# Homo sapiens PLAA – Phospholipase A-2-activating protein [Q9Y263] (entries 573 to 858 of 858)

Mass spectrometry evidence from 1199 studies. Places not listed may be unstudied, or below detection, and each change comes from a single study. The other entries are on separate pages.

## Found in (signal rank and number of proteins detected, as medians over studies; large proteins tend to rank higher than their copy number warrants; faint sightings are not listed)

- MEG-01 cells	rank 2500 of 7300 (2 studies, 2300 to 2700)
- AML blasts	rank 2200 of 5800 (2 studies, 2100 to 2400)
- cartilage chondrocytes	rank 1600 of 3100 (1 study)
- Caco-2 cells	rank 2300 of 6000 (4 studies, 1300 to 3300)
- brainstem	rank 1900 of 4000 (1 study)
- cortical neurons	rank 1400 of 2200 (1 study)
- H4 cells	rank 2100 of 5100 (1 study)
- IGROV1 cells	rank 2100 of 5200 (1 study)
- P12-ICHIKAWA cells	rank 1700 of 3300 (1 study)
- temporal cortex	rank 2100 of 4800 (2 studies, 1700 to 2400)
- HCT-15 cells	rank 2200 of 5400 (1 study)
- pancreatic cancer cells	rank 2400 of 6300 (3 studies, 2300 to 2500)
- umbilical cord blood	rank 1400 of 2200 (1 study)
- monocyte-derived mature dendritic cells (Homo sapiens with Human alphaherpesvirus 2)	rank 1900 of 3900 (1 study)
- skin	rank 1800 of 3600 (8 studies, middle half 1700 to 1900)
- pheochromocytoma cells	rank 1800 of 3600 (1 study)
- 3D bone model	rank 1700 of 3300 (1 study)
- infrarenal aorta	rank 1500 of 2300 (1 study)
- spleen	rank 1700 of 3200 (1 study)
- monocyte-derived mature dendritic cells	rank 1900 of 3900 (1 study)
- monocyte-derived mature dendritic cells (Homo sapiens with Human alphaherpesvirus 1)	rank 1900 of 3900 (1 study)
- enteroids	rank 2400 of 6300 (1 study)
- SeAx cells	rank 1800 of 3500 (1 study)
- intestinal organoid monolayers (Homo sapiens with microbial community)	rank 2400 of 6300 (1 study)
- ACH-3P cells	rank 1500 of 2600 (1 study)
- sensorimotor cortex	rank 1700 of 3200 (1 study)
- paraganglioma	rank 1800 of 3500 (1 study)
- LGG275 astrocytoma cells	rank 2200 of 5300 (1 study)
- SUIT-2 cells	rank 1500 of 2300 (2 studies, 1400 to 1500)
- HGEK-16 gingival keratinocytes (Homo sapiens with Aggregatibacter aphrophilus with Aggregatibacter actinomycetemcomitans)	rank 1800 of 3300 (1 study)
- HGEK-16 gingival keratinocytes	rank 1700 of 3100 (1 study)
- monocytes	rank 1800 of 3400 (2 studies, 1700 to 1900)
- valve interstitial cells	rank 2700 of 7600 (1 study)
- adipocytes	rank 1900 of 3700 (2 studies, 870 to 2900)
- HFF-1 cells (Homo sapiens with Monkeypox virus)	rank 1700 of 3000 (1 study)
- head and neck squamous cell carcinoma tumor	rank 2900 of 9200 (1 study)
- cardiac fibroblasts	rank 1700 of 3200 (2 studies, 1600 to 1900)
- bone marrow leukemic blasts	rank 1400 of 2200 (1 study)
- UPMD2 cells	rank 1700 of 3200 (1 study)
- PNT1A cells	rank 2200 of 5300 (1 study)
- 92-1 cells	rank 1700 of 2900 (1 study)
- AMO-1 cells	rank 2300 of 5300 (1 study)
- NCI-H1975 cells	rank 2800 of 7900 (1 study)
- K029A cells	rank 2500 of 6600 (1 study)
- chronic lymphocytic leukemia cells	rank 1900 of 3600 (2 studies, 1700 to 2100)
- neutrophils	rank 1700 of 3100 (4 studies, 1200 to 2000)
- Capan-2 cells	rank 2200 of 4900 (1 study)
- H226 cells	rank 1800 of 3100 (1 study)
- colon mucosa	rank 1900 of 3700 (4 studies, 1600 to 2000)
- internal thoracic artery endothelial cells	rank 1700 of 3000 (1 study)
- jejunal enterocytes	rank 2500 of 6200 (1 study)
- monocyte-derived dendritic cells	rank 1500 of 2100 (1 study)
- low-grade serous ovarian carcinoma cell lines	rank 2400 of 5500 (1 study)
- cerebral cortex	rank 2400 of 5500 (4 studies, 1800 to 2400)
- HMEC-1 cells	rank 1800 of 3300 (1 study)
- mature monocyte-derived dendritic cells (Homo sapiens with human herpesvirus 2)	rank 2000 of 3800 (1 study)
- hepatic progenitor cells	rank 1900 of 3400 (1 study)
- right ventricle myocardium	rank 1600 of 2600 (1 study)
- lung tumor	rank 2200 of 4700 (5 studies, 1000 to 3400)
- skin organoid epidermis	rank 2700 of 7100 (1 study)
- nasal epithelium ALI culture (Homo sapiens with Severe acute respiratory syndrome coronavirus 2)	rank 2100 of 4300 (1 study)
- brain	rank 2300 of 4900 (4 studies, 1800 to 3000)
- BLM cells	rank 2800 of 7700 (1 study)
- SUP-T1 cells	rank 1700 of 2700 (2 studies, 1500 to 1800)
- H1792 cells	rank 1700 of 2900 (1 study)
- SF188 cells	rank 1700 of 2800 (1 study)
- HepG2 cells	rank 2500 of 6000 (18 studies, middle half 1900 to 3000)
- SW48 cells	rank 1900 of 3400 (1 study)
- CCRF-CEM cells	rank 2000 of 3600 (1 study)
- adipose-derived stem cells	rank 1800 of 3100 (1 study)
- colon submucosa/wall	rank 1800 of 3000 (1 study)
- BT12 cells	rank 1600 of 2400 (1 study)
- HPDE cells	rank 1700 of 2500 (1 study)
- cytotrophoblast progenitor cells	rank 1800 of 2900 (1 study)
- Expi293F cells	rank 1900 of 3400 (1 study)
- peripheral blood AML blasts	rank 2500 of 5500 (1 study)
- choroid plexus organoids	rank 2600 of 6300 (1 study)
- RD cells	rank 2900 of 7700 (2 studies, 2900 to 3000)
- MDA-MB-415 cells	rank 2100 of 4000 (1 study)
- nasal epithelium ALI culture	rank 2200 of 4300 (1 study)
- acute myeloid leukemia cells	rank 2200 of 4300 (1 study)
- HepAD38 cells	rank 2200 of 4400 (1 study)
- Calu-3 cells	rank 2900 of 7400 (2 studies, 2600 to 3200)
- muscle-tendon tissue	rank 1800 of 3000 (1 study)
- EA.hy926 cells	rank 3000 of 7900 (2 studies, 2900 to 3000)
- BT-474 cells	rank 2600 of 5800 (4 studies, 1500 to 4100)
- HCC1937 cells	rank 2100 of 4100 (1 study)
- occipital cortex	rank 2100 of 3800 (1 study)
- OV231 cells	rank 2800 of 7200 (1 study)
- frontal lobe	rank 1800 of 3000 (1 study)
- entorhinal cortex	rank 2300 of 4800 (1 study)
- epithelial cells	rank 1800 of 2900 (1 study)
- skin tumor	rank 2700 of 6500 (1 study)
- nasal mucosa	rank 2100 of 4000 (1 study)
- CuFi-5 cells	rank 2100 of 3700 (1 study)
- exocrine pancreas parenchyma	rank 1700 of 2500 (1 study)
- CD34+ bone marrow cells	rank 2200 of 4100 (1 study)
- SCC61 cells	rank 2000 of 3300 (1 study)
- diffuse intrinsic pontine glioma cells	rank 1800 of 2600 (1 study)
- olfactory mucosa	rank 2000 of 3300 (1 study)
- Huh1 cells	rank 2700 of 5900 (2 studies, 1900 to 3500)
- olfactory neuroepithelial cells	rank 1900 of 2900 (1 study)
- CD4+ T cells	rank 3100 of 7700 (2 studies, 2200 to 4000)
- oral squamous cell carcinoma	rank 2400 of 4600 (1 study)
- Caco-2 cells (Homo sapiens with Severe acute respiratory syndrome coronavirus 2)	rank 2500 of 5200 (3 studies, 1800 to 3300)
- ileum	rank 2100 of 3500 (1 study)
- epidermis of skin equivalent	rank 2100 of 3700 (1 study)
- prostate cancer organoids	rank 3000 of 7100 (1 study)
- cortical plate	rank 1800 of 2600 (1 study)
- kidney	rank 2400 of 4500 (3 studies, 1400 to 2400)
- glioblastoma primary cells	rank 2000 of 3200 (1 study)
- cerebellum	rank 2200 of 3800 (3 studies, 2000 to 2200)
- glioblastoma tumor	rank 2000 of 3100 (1 study)
- urinary bladder	rank 2400 of 4600 (1 study)
- right atrial appendage	rank 2300 of 3900 (1 study)
- hepatocyte-like cells	rank 2100 of 3300 (1 study)
- medulla oblongata	rank 2000 of 2900 (1 study)
- Flp-In T-REx 293 cells	rank 3400 of 8300 (1 study)
- brainstem organoids	rank 2000 of 3000 (1 study)
- jejunal mucosa	rank 3000 of 6400 (1 study)
- primary hepatocytes	rank 2700 of 5400 (2 studies, 2700 to 2800)
- stem cell-derived islets	rank 2600 of 4700 (1 study)
- femoral artery	rank 2300 of 3600 (1 study)
- C-28/I2 cells	rank 2300 of 3800 (1 study)
- SET-2 cells	rank 2900 of 5900 (1 study)
- dentate gyrus	rank 2600 of 4900 (1 study)
- frontal cortex	rank 2800 of 5500 (2 studies, 2300 to 3300)
- articular chondrocytes	rank 3200 of 7200 (1 study)
- H441 cells	rank 3300 of 7700 (2 studies, 3100 to 3600)
- MO3.13 cells	rank 2100 of 3200 (1 study)
- 451Lu cells	rank 2400 of 4000 (1 study)
- OE19 cells	rank 2200 of 3200 (1 study)
- IMR-32 cells	rank 2200 of 3200 (1 study)
- SQ20B cells	rank 2200 of 3200 (1 study)
- Huh7 xenograft tumor (Homo sapiens with Mus musculus)	rank 2600 of 4400 (1 study)
- SKOV3-IP1 cells	rank 3100 of 6300 (1 study)
- SK-OV-3 cells	rank 2800 of 4900 (2 studies, 2400 to 3100)
- JSQ-3 cells	rank 2300 of 3300 (1 study)
- aortic valve	rank 2500 of 3800 (1 study)
- bronchoalveolar lavage fluid	rank 2700 of 4600 (1 study)
- pancreatic stroma	rank 3000 of 5300 (1 study)
- kidney organoids	rank 2600 of 3800 (2 studies, 2300 to 2800)
- cultured adipocytes	rank 3200 of 6000 (1 study)
- BeWo b30 cells	rank 2700 of 4000 (1 study)
- proximal tubular epithelial cells	rank 3400 of 6400 (1 study)
- SK-MEL-239 cells	rank 3000 of 4700 (1 study)
- EBC-1 cells	rank 3700 of 7100 (1 study)
- NCI-H292 cells	rank 3500 of 6000 (1 study)
- high-grade glioma	rank 3100 of 4600 (1 study)
- craniopharyngioma	rank 3400 of 5300 (1 study)
- N/TERT-1 keratinocytes	rank 3900 of 6900 (1 study)
- PEO1 cells	rank 3900 of 6300 (1 study)

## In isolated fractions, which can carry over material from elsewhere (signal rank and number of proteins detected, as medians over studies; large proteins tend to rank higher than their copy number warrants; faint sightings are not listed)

- Huh7 cells, cytoplasm	rank 550 of 5700 (1 study)
- naive pluripotent stem cells, chromatin	rank 570 of 5600 (1 study)
- brain white matter, myelin	rank 530 of 4600 (1 study)
- DiFi cells, extracellular nanoparticles	rank 300 of 1300 (1 study)
- Man-13 embryonic stem cells, culture medium	rank 420 of 2300 (1 study)
- IMR-90 cells, insoluble fraction	rank 750 of 7300 (1 study)
- iPSC-derived cortical neurons, insoluble fraction	rank 520 of 3200 (1 study)
- HNSCC cell lines, culture medium	rank 530 of 3000 (1 study)
- fibroblasts, cytosol (Homo sapiens with Murine respirovirus)	rank 750 of 5900 (1 study)
- fibroblasts, cytosol	rank 760 of 6100 (1 study)
- P493-6 cells, membranes	rank 540 of 2700 (1 study)
- MDA-MB-231 cells, sheddome supernatant	rank 480 of 2100 (1 study)
- angular gyrus, sarkosyl-insoluble fraction	rank 1000 of 7500 (1 study)
- MDS-L cells, nucleus	rank 590 of 2400 (1 study)
- SHEP21N cells, membranes	rank 710 of 3200 (1 study)
- plasma cells, cell surface	rank 770 of 3500 (1 study)
- Jurkat cells, extracellular vesicles	rank 890 of 4600 (1 study)
- HUVEC, culture medium	rank 810 of 3100 (1 study)
- cerebral cortex, synaptoneurosomes	rank 1100 of 5400 (1 study)
- HBEC34-KT cells, culture medium	rank 1200 of 5000 (1 study)
- K562 cells, NP-40-soluble fraction	rank 1300 of 5400 (1 study)
- neuroblastoma xenograft, plasma membrane	rank 1200 of 4400 (1 study)
- fibroblasts, nucleus	rank 1600 of 6600 (1 study)
- HEK293F cells, cytoplasm	rank 1500 of 5700 (1 study)
- fibroblasts, nucleus (Homo sapiens with Murine respirovirus)	rank 1700 of 6600 (1 study)
- HEK293T cells, microsomes	rank 1800 of 6400 (1 study)
- engineered vascular tissue, soluble extract	rank 2000 of 8100 (1 study)
- engineered vascular tissue, ECM-enriched extract (guanidine)	rank 2000 of 7800 (1 study)

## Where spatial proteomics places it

- cytosol	U2OS cells, THP-1 cells, iNeurons, iPSC-CMs, CFBE41o- cells, A549 cells

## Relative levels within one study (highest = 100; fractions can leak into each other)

- BT-549 cells 100, HCC70 cells 79, HCC1187 cells 68, HCC1937 cells 57, down to LCC2 cells 38
- MDA-MB-157 cells 100, T47D cells 66, BT-20 cells 63, CAL-51 cells 63, down to HCC38 cells 24
- HCC2157 cells 100, BT-549 cells 90, MDA-MB-231 cells 50, HCC1599 cells 49, down to HCC1937 cells 38
- liver sinusoidal endothelial cells 100, hepatic stellate cells 64, Kupffer cells 36, hepatocytes 26
- A-498 cells 100, ECRF24 cells 34, Caki-2 cells 23, ACHN cells 22, down to Caki-1 cells 15
- OCI-AML5 cells 100, ML-2 cells 98, SKM-1 cells 98, Mono-Mac-6 cells 93, down to SET-2 cells 24
- A375 cells 100, SH-4 cells 39, RPMI-7951 cells 34, G-361 cells 26, down to SK-MEL-3 cells 19
- NUGC cells 100, HFE cells 67, MKN cells 45
- fractions of trophectoderm stem cells: whole 100, extracellular vesicles 41
- SK-N-AS cells 100, Jurkat cells 88, CAL-33 cells 76, HEK293T cells 45
- U2OS cells 100, RPE1 cells 65, HEK293T cells 49, HCT116 cells 43
- SNU-182 cells 100, PLC/PRF/5 cells 94, HuH-6 cells 68, SNU-387 cells 59, down to HuH-1 cells 19
- SK-MEL-147 cells 100, SK-MEL-2 cells 76, Jurkat cells 62, MCF7 cells 62, down to K562 cells 38
- Panc 10.05 cells 100, HPAC cells 91, SW1990 cells 73, MIA PaCa-2 cells 62, down to AsPC-1 cells 30
- A549 cells 100, Jurkat cells 51, GAMG cells 43, RKO cells 35, down to HEK293 cells 7
- SNU-182 cells 100, PLC/PRF/5 cells 94, Huh-6 cells 68, SNU-387 cells 59, down to HuH-1 cells 19
- NCI-H1437 cells culture medium 100, NCI-H1975 cells culture medium 64, NCI-H23 cells culture medium 39
- NIH:OVCAR-3 cells 100, ES-2 cells 79, CaOV3 cells 78, OVSAHO cells 76, down to SK-OV-3 cells 27
- reticulocytes 100, bone marrow reticulocytes 84, red blood cells 18
- fractions of neural stem cells: cytosol 100, whole 81, nucleus 22
- MOLM-16 cells 100, K562 cells 92, NOMO-1 cells 34
- BT-549 cells 100, MCF10A cells 49, MDA-MB-231 cells 49
- fractions of HEK293T cells: whole 100, microsomes 78, REEP5-positive ER membrane vesicles 41
- fractions of HEK293T cells: whole 100, microsomes 74, SEC61b-positive ER membrane vesicles 43
- fractions of MDA-MB-231 cells: small extracellular vesicles 100, blebbisomes 67, motile vesicles 58, large extracellular vesicles 43

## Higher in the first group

- PRDX6 knockdown vs control siRNA — human A549 lung carcinoma cells — 1.5-fold (n=3)
- BT-549 triple-negative breast cancer cells vs non-tumorigenic MCF-10A cells — human BT-549 breast cancer cells vs human MCF-10A breast epithelial cells — 2-fold (n=9)
- SARS-CoV-2 infection (24 h) vs mock — human Calu-3 cells — 1.6-fold (n=3)
- MG132 vs DMSO in cysteine-free medium — human HEK293T cells — 1.7-fold (n=4)
- LYSET knockout vs wild type — lysosomes purified from human HEK293T cells — 2.2-fold (n=3)
- Zika virus infection vs mock, in empty-vector control cells — human Huh7.5 hepatoma cells transduced with lentivirus — 2.1-fold (n=4)
- iPSC 201B7 vs parental dermal fibroblasts — human induced pluripotent stem cells 201B7 vs human dermal fibroblasts HDF1388 in culture — 1.7-fold (n=3)
- TNFα and IL-1β stimulation (14 days) vs unstimulated — small extracellular vesicles from the supernatant of human iPSC-derived astrocytes — 1.7-fold (n=5)
- chronic BRAF-inhibitor resistant vs parental, both DMSO-treated — human K029A melanoma cells — 3.1-fold (n=3)
- severe alcohol-related hepatitis vs alcohol-related cirrhosis — RIPA-soluble protein fraction of human liver tissue — 1.6-fold (n=12)
- FGF2 (24 h) vs control — human MCF-7 breast cancer cells — 1.6-fold (n=3)
- FGF4 (24 h) vs control — human MCF-7 breast cancer cells — 1.7-fold (n=3)
- long-term estrogen-deprived (LTED) vs parental, both serum-starved and unstimulated — human MCF7 breast cancer cells — 1.6-fold (n=3)
- COX4I1 sgRNA vs control sgRNA — mitochondria isolated from human MOLM-13 Cas9-expressing leukemia cells — 1.5-fold (n=3)
- acinar cell carcinoma vs normal — formalin-fixed paraffin-embedded pancreas tissue from people — 1.8-fold (n=9)
- signet ring carcinoma cells vs non-cancerous epithelial cells — laser-microdissected cells from formalin-fixed prostate tissue of a patient with signet ring cell carcinoma — 1.7-fold (n=3)
- 2 days after wounding vs 1 day after wounding — full-thickness skin biopsies from leg wounds of healthy older adults — 1.3-fold (n=14)
- VZV infection (48 h) vs uninfected — human SK-N-BE2 neuroblastoma cells — 1.6-fold (n=12)
- 500 nM decitabine vs untreated — human SKOV3-IP1 ovarian cancer cells — 1.8-fold (n=3)
- MZ1-resistant vs parental — human SUM159 breast cancer cells — 1.8-fold (n=4)
- 40 nM bis-HTE-dd-cGAMP for 18 h vs untreated — human THP-1 monocytic cells — 1.6-fold (n=4)

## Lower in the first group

- 5 µM sodium arsenite (24 h) vs untreated — human BEAS-2B bronchial epithelial cells — 5.1-fold (n=9)
- adipogenic differentiation (14 days) vs undifferentiated — human bone marrow-derived mesenchymal stromal cells expanded in culture — 1.6-fold (n=5)
- day 25 vs day 0 of differentiation — human cerebral organoids derived from stem cells — 1.3-fold (n=4)
- 17-AAG vs DMSO, in CHIP knockout cells — human cultured cell line — 1.6-fold (n=3)
- 3D bioreactor vs 2D plate culture, exomeres — conditioned medium of human DiFi colorectal cancer cells — quantified only in Exomere 2D (n=3)
- eosinophilic esophagitis vs healthy control — esophageal epithelial biopsies from adults — 3.6-fold (n=10)
- day 12 of hepatogenic differentiation vs day 0 undifferentiated — human induced pluripotent stem cells undergoing hepatogenic differentiation — 2.3-fold (n=4)
- narciclasine (24 h) vs DMSO — human HMC3 microglial cells — 1.7-fold (n=3)
- DMAG-17 (3 days) vs untreated — proliferative early-passage human IMR90 lung fibroblasts — 1.9-fold (n=3)
- Ngn2-induced neurons (18 days) vs hiPSCs — human hiPSC-derived Ngn2-induced neurons vs human hiPSCs — 1.9-fold (n=2)
- day 7 of neuronal differentiation vs undifferentiated iPSCs — human KOLF2.1J iPSCs differentiated into neurons in culture — 1.5-fold (n=5)
- day 14 of neuronal differentiation vs undifferentiated iPSCs — human KOLF2.1J iPSCs differentiated into neurons in culture — 1.6-fold (n=5)
- day 28 of neuronal differentiation vs undifferentiated iPSCs — human KOLF2.1J iPSCs differentiated into neurons in culture — 1.7-fold (n=5)
- day 7 of differentiation vs day 0 iPSCs — human Ff-I01 iPSCs differentiated into hepatocyte-like cells in 2D culture — 1.6-fold (n=3)
- day 9 of differentiation vs day 0 iPSCs — human Ff-I01 iPSCs differentiated into hepatocyte-like cells in 2D culture — 1.4-fold (n=3)
- day 11 of differentiation vs day 0 iPSCs — human Ff-I01 iPSCs differentiated into hepatocyte-like cells in 2D culture — 1.8-fold (n=3)
- day 13 of differentiation vs day 0 iPSCs — human Ff-I01 iPSCs differentiated into hepatocyte-like cells in 2D culture — 1.9-fold (n=3); this study has 2 more such comparisons
- formalin-fixed paraffin-embedded vs fresh frozen preservation — WHO grade I meningioma tumour tissue from patients — 1.7-fold (n=8)
- IGF1 supplementation vs none, day 8 of differentiation — primary human myotubes differentiated in culture from skeletal muscle myoblasts in serum-free medium — 1.7-fold (n=4)
- IGF1 supplementation vs none, day 10 of differentiation — primary human myotubes differentiated in culture from skeletal muscle myoblasts in serum-free medium — 1.5-fold (n=4)
- erythrocytes vs circulating reticulocytes — human erythrocytes isolated from peripheral blood vs human circulating reticulocytes isolated from peripheral blood — 4.1-fold (n=4)

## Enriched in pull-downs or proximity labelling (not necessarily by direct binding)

- BioID2-CRBN pull-down vs control — streptavidin pull-downs of biotinylated proteins from cultured human epithelial cells expressing BioID2 constructs — 2.7-fold (n=5)
- biotin labeling vs no biotin, both after bafilomycin A1 pretreatment — streptavidin pull-downs from human cells expressing miniTurbo-OPTN-GFP — 5.9-fold (n=4)
- 45S rRNA FISH+ labeling vs control — streptavidin pull-downs of biotinylated proteins from fixed human cultured cells — 2-fold (n=3)
- YAP1 antibody IP in parental cells vs YAP1 antibody IP in YAP1 knockout cells — endogenous immunopurifications from human HEK293A cells — quantified only in YAP1 IP (n=3)
- TwinStrep-AMPK alpha1 pull-down vs vector control pull-down — Strep affinity pull-downs from human HEK293T cells — 7.1-fold (n=3)
- TRMT112-BirA* pull-down vs BirA* alone — BioID streptavidin pull-downs from human HEK293T cells — 3.2-fold (n=5)
- SFB-FAM134B pull-down vs SFB-empty pull-down, both with non-targeting siRNA — pull-downs of SFB-tagged proteins from human HEK293T cells — 3.9-fold (n=3)
- TurboID::SQSTM1 pull-down vs TurboID alone — streptavidin pull-downs of biotinylated proteins from human HEK-293T cells transduced with lentiviral constructs — 2.6-fold (n=4)
- SunTag-tagged PFN1 G118V vs untagged PFN1 G118V — streptavidin pull-downs from methanol-fixed human HEK293T cells expressing profilin 1 variants, labelled in trans with antibody-APEX2 — 7.9-fold (n=3)
- NUDT5-3xFlag pull-down vs untagged control pull-down — anti-FLAG pull-downs from human HEK293T cells — 5.8-fold (n=3, technical repeats)
- NUDT5 Y74F-3xFlag pull-down vs untagged control pull-down — anti-FLAG pull-downs from human HEK293T cells — 2.2-fold (n=3, technical repeats)
- POU5F1B-HA pull-down vs GFP control — anti-HA pull-downs from human HT29 colorectal cancer cells with doxycycline-induced transgene — 2-fold (n=3)
- MYB ChIP vs IgG ChIP, both DMSO-treated — ChIP pull-downs of crosslinked chromatin from human Jurkat cells — 2.2-fold (n=4)
- TRIM24 pull-down vs IgG — RIME pull-downs from human MCF-7 cells — quantified only in MCF-7 TRIM24 (n=4)
- Flag-UBL3 pull-down vs Flag empty vector — anti-FLAG pull-downs from human MDA-MB-231 cells — 28-fold (n=3)
- Flag-UBL3 pull-down vs Flag-UBL3 C113/114A mutant pull-down — anti-FLAG pull-downs from human MDA-MB-231 cells — 20-fold (n=3)
- AR pull-down vs normal rabbit serum control pull-down, both with DHT for 2 h — RIME chromatin pull-downs from human VCaP cells — quantified only in AR DMSO DHT (n=3)

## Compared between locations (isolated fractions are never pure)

- embryonal carcinoma cells vs foreskin fibroblasts — Homo sapiens — 1.6-fold higher (n=3)
- nucleus vs cytosol, resting cells — Homo sapiens CD4+ T cells — 3.8-fold lower (n=3)
- membrane/organelle fraction vs cytosol, resting cells — Homo sapiens CD4+ T cells — 2.7-fold lower (n=3)
- isolated cerebral vessels vs bulk cortical tissue — cortical brain tissue of healthy adult humans — 2.3-fold lower (n=4)
- exomeres vs extracellular vesicle pellet, 3D culture — conditioned medium of human DiFi colorectal cancer cells — quantified only in EV pellet 3D (n=3)
- supermeres vs extracellular vesicle pellet, 3D culture — conditioned medium of human DiFi colorectal cancer cells — quantified only in EV pellet 3D (n=3)
- fibroblasts vs embryonic stem cells — Homo sapiens — 1.8-fold lower (n=3)
- nuclear vs cytoplasmic fraction, mock-infected — Homo sapiens foreskin fibroblasts — 9.2-fold lower (n=3)
- nuclear fraction vs cytoplasmic fraction — Homo sapiens HEK293F cells — 2.3-fold lower (n=4)
- microsomes vs cell lysate — human HEK293T cells expressing cleavable epitope-tagged REEP5 — 1.3-fold lower (n=3)
- microsomes vs cell lysate — human HEK293T cells expressing cleavable epitope-tagged SEC61b — 1.4-fold lower (n=3)
- hepatic stellate cells vs hepatocytes — Homo sapiens — 2.6-fold higher (n=3)
- HepG2 cells vs PH5CH hepatocytes — Homo sapiens — 1.8-fold lower (n=3)
- hiPS cells vs HEK293 cells, both carrying inducible KRAB-dCas9 — Homo sapiens — 6.4-fold higher (n=3)
- liver sinusoidal endothelial cells vs hepatocytes — Homo sapiens — 3.8-fold higher (n=3)
- MoVes vs small EVs — extracellular vesicles from human MDA-MB-231 breast cancer cells — 1.7-fold lower (n=3)
- nucleus vs whole cell input — human neural stem cells — 3.2-fold lower (n=4)
- nucleus vs cytosol — human neural stem cells — 4.4-fold lower (n=4)
- PC3 vs 22RV1 cells, both vehicle controls in full medium — Homo sapiens — 2.3-fold higher (n=2)
- extracellular vesicles vs whole cell lysate — Homo sapiens trophectoderm stem cells — 2.3-fold lower (n=6)

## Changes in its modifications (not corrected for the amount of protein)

- S50 phosphorylation (Q9Y263): PIM3 overexpression vs control — human liver cancer cells — 1.7-fold higher (n=3)